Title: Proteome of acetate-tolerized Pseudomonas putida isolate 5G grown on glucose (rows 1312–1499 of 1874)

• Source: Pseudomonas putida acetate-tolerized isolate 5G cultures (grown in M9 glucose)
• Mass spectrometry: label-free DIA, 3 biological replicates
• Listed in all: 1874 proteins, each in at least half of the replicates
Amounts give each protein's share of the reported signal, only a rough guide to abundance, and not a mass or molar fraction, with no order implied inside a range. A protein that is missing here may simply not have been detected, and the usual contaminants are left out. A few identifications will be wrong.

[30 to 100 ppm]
symbol	protein
aguA	Agmatine deiminase
ampC	Beta-lactamase
anmK	Anhydro-N-acetylmuramic acid kinase
apaG	Protein ApaG
arcD	Arginine/ornithine antiporter
aroE-1	Shikimate dehydrogenase (NADP(+))
bioC	Malonyl-[acyl-carrier protein] O-methyltransferase
bioH	Biotin biosynthesis protein BioH
bkdA2	2-oxoisovalerate dehydrogenase, beta subunit
ccoN-1	Cytochrome c oxidase, cbb3-type, subunit I
cheV-3	Chemotaxis protein CheV
codA	Cytosine deaminase
colR	DNA-binding response regulator ColR
copR	Transcriptional activator CopR
csdA	Probable cysteine desulfurase
dadX	Alanine racemase, catabolic
dnaG	DNA primase
dxr	1-deoxy-D-xylulose 5-phosphate reductoisomerase
erpA	Iron-sulfur cluster insertion protein ErpA
est	Esterase
estC	Carboxylesterase
eutB	Ethanolamine ammonia-lyase, heavy subunit
exbD	Ferric siderophore transport system, inner membrane protein ExbD
fliI	Flagellum-specific ATP synthase FliI
fruK	Phosphofructokinase
ftsX	Cell division protein FtsX
gatC	Aspartyl/glutamyl-tRNA(Asn/Gln) amidotransferase subunit C
gcvP2	Glycine dehydrogenase (decarboxylating) 2
holA	DNA polymerase III, delta subunit
hrpB	ATP-dependent helicase HrpB
hscB	Co-chaperone protein HscB homolog
hsdS	Type I restriction-modification system, S subunit
htpX	Protease HtpX
lexA1	LexA repressor 1
lolC	Lipoprotein releasing system, permease protein
lpd3	Dihydrolipoyl dehydrogenase
mqo3	Probable malate:quinone oxidoreductase 3
mutL	DNA mismatch repair protein MutL
nadA	Quinolinate synthase A
nadD	Probable nicotinate-nucleotide adenylyltransferase
nuoA	NADH-quinone oxidoreductase subunit A
opgH	Glucans biosynthesis glucosyltransferase H
pcaB	3-carboxy-cis,cis-muconate cycloisomerase
pcaC	4-carboxymuconolactone decarboxylase
pcaR	Pca regulon regulatory protein
pdxB	Erythronate-4-phosphate dehydrogenase
pfrA	Transcriptional regulator PfrA
phaC	Poly(3-hydroxyalkanoate) polymerase 2
ppiA	Peptidyl-prolyl cis-trans isomerase
PP_0019	Uncharacterized protein
PP_0052	Metallo-beta-lactamase family protein
PP_0053	Sulfide:quinone oxidoreductase
PP_0058	1-acyl-sn-glycerol-3-phosphate acyltransferase, putative
PP_0086	Dodecin flavoprotein
PP_0088	Luciferase-like monooxygenase
PP_0120	Zinc ABC transporter, periplasmic zinc-binding protein ZnuA, putative
PP_0139	Lipoprotein, putative
PP_0140	Mce/MlaD domain-containing protein
PP_0168	Surface adhesion protein, putative
PP_0196	ABC transporter, ATP-binding protein, putative
PP_0201	YbaK/aminoacyl-tRNA synthetase-associated domain-containing protein
PP_0281	Amino acid ABC transporter, permease protein
PP_0285	Probable Fe(2+)-trafficking protein
PP_0296	Glycine betaine/L-proline ABC transporter, periplasmic binding protein
PP_0347	Serine/threonine protein kinase
PP_0488	Oxidoreductase, short chain dehydrogenase/reductase family
PP_0509	Uncharacterized protein
PP_0512	Lipoprotein
PP_0574	DNA-binding response regulator, LuxR family
PP_0582	Thiolase family protein
PP_0695	Uncharacterized protein
PP_0712	ADP/GDP-polyphosphate phosphotransferase
PP_0777	Glutathione peroxidase
PP_0797	DUF2383 domain-containing protein
PP_0799	Porin, putative
PP_0804	Protein secretion ABC efflux system, permease and ATP-binding protein
PP_0805	Outer membrane efflux protein
PP_0824	Phosphate ABC transporter, periplasmic phosphate-binding protein, putative
PP_0868	Glycine betaine/carnitine/choline ABC transporter, ATP-binding protein, putative
PP_0884	Dipeptide ABC transporter, periplasmic peptide-binding protein
PP_0886	DUF541 domain-containing protein
PP_0891	Lipid/polyisoprenoid-binding YceI-like domain-containing protein
PP_0925	Acyl-CoA dehydrogenase
PP_0938	YhdP central domain-containing protein
PP_1017	Sugar ABC transporter, permease protein
PP_1020	Putative glucose-6-phosphate 1-epimerase
PP_1056	Iron-chelator utilization protein, putative
PP_1057	Transcriptional regulator, PadR family
PP_1069	Amino acid ABC transporter, permease protein
PP_1142	DUF2288 domain-containing protein
PP_1204	Lipoprotein, putative
PP_1214	Probable transcriptional regulatory protein PP_1214
PP_1218	Acyl-CoA thioesterase
PP_1262	Transcriptional regulator, LysR family
PP_1373	Low-affinity inorganic phosphate transporter
PP_1397	Uncharacterized protein
PP_1398	Flavin reductase like domain-containing protein
PP_1406	DUF4917 domain-containing protein
PP_1519	Lipoprotein, putative
PP_1695	Sodium-solute symporter/sensory box histidine kinase/response regulator, putative
PP_1788	Uncharacterized protein
PP_1874	Glutathione peroxidase
PP_1877	GAF domain protein
PP_1918	Endolytic murein transglycosylase
PP_1967	Deoxyribonuclease, TatD family
PP_1968	Transcriptional regulator, TetR family
PP_2102	Deoxyguanosinetriphosphate triphosphohydrolase, putative
PP_2147	Peptidoglycan-binding protein CsiV
PP_2165	Response regulator
PP_2206	Peptidase, U32 family
PP_2230	Multicomponent potassium-proton antiporter, subunit A/B, putative
PP_2264	Sugar ABC transporter, periplasmic sugar-binding protein, putative
PP_2306	Lipoprotein, putative
PP_2308	Acyl-CoA thioesterase II, putative
PP_2330	ATP-grasp domain-containing protein
PP_2332	Retropepsin-like aspartic endopeptidase domain-containing protein
PP_2356	Phytochrome family protein, putative
PP_2436	Transcriptional regulator, LysR family
PP_2448	Gamma-glutamylputrescine oxidase
PP_2474	Glutathione S-transferase family protein
PP_2476	Alcohol dehydrogenase, zinc-containing
PP_2545	Trans-aconitate methyltransferase, putative
PP_2969	Repressor of copper utilisation proteins
PP_3024	ATP-binding protein
PP_3067	PIN like domain-containing protein
PP_3134	Conserved domain protein
PP_3139	Glycosyl transferase, group 1 family protein
PP_3289	Acetyltransferase, GNAT family
PP_3527	Transcriptional regulator, TetR family
PP_3546	Sensory box histidine kinase/response regulator
PP_3602	Ketoglutarate semialdehyde dehydrogenase
PP_3636	Sulfonate ABC transporter, periplasmic sulfonate-binding protein, putative
PP_3699	Uncharacterized protein
PP_3802	Cation ABC transporter, ATP-binding protein, putative
PP_3814	Polyamine ABC transporter, periplasmic polyamine-binding protein
PP_3909	Uncharacterized protein
PP_3924	SCP2 domain-containing protein
PP_3997	Glycosyl transferase, putative
PP_4013	MutT/nudix family protein
PP_4035	Transporter, NCS1 nucleoside transporter family
PP_4051	Malto-oligosyltrehalose trehalohydrolase
PP_4154	ThrB family protein/aminotransferase, class III
PP_4199	Lipoprotein, putative
PP_4204	Transcriptional regulator, Cro/CI family
PP_4222	SyrP protein, putative
PP_4285	5-hydroxyisourate hydrolase
PP_4308	Transcriptional regulator, AsnC family
PP_4364	Anti-sigma F factor antagonist, putative
PP_4499	Sua5/YciO/YrdC/YwlC family protein
PP_4515	Transcriptional regulator, MarR family
PP_4535	DUF3732 domain-containing protein
PP_4539	Transcriptional regulator, LysR family
PP_4586	M61 glycyl aminopeptidase
PP_4632	Oxidoreductase, short-chain dehydrogenase/reductase family
PP_4669	OmpA family protein
PP_4776	Transcriptional regulator, AsnC family
PP_4817	MaoC domain protein
PP_4985	Ribosomal RNA small subunit methyltransferase E
PP_5012	Ubiquinone biosynthesis accessory factor UbiJ
PP_5023	Amino acid ABC transporter, permease protein
PP_5070	ParA family protein
PP_5105	Sulfur carrier protein ThiS
PP_5113	Predicted Zn-dependent peptidases
PP_5144	NRDE family protein
PP_5173	RND efflux transporter
PP_5203	5-formyltetrahydrofolate cyclo-ligase
PP_5207	ABC transporter, ATP-binding protein/permease protein, putative
PP_5231	Hydrolase, haloacid dehalogenase-like family
PP_5235	Ubiquinone biosynthesis accessory factor UbiK
PP_5252	Amidohydrolase 3 domain-containing protein
PP_5267	Cytochrome c5
PP_5322	Metal ion transporter, putative
priA	Primosomal protein N'
pth	Peptidyl-tRNA hydrolase
pvdE	Pyoverdine ABC export system, permease/ATP-binding protein
pxpA2	5-oxoprolinase subunit A 2
recN	DNA repair protein RecN
rlmG	Ribosomal RNA large subunit methyltransferase G
rnc	Ribonuclease 3
rsmB	Ribosomal RNA small subunit methyltransferase B
rsmJ	Ribosomal RNA small subunit methyltransferase J
selD	Selenide, water dikinase
tolA	Biopolymer transport protein TolA
truD	tRNA pseudouridine synthase D
tsaC	Threonylcarbamoyl-AMP synthase
tsaD	tRNA N6-adenosine threonylcarbamoyltransferase
ttg2B	Toluene tolerance ABC efflux transporter, permease
zwf-3	Glucose-6-phosphate 1-dehydrogenase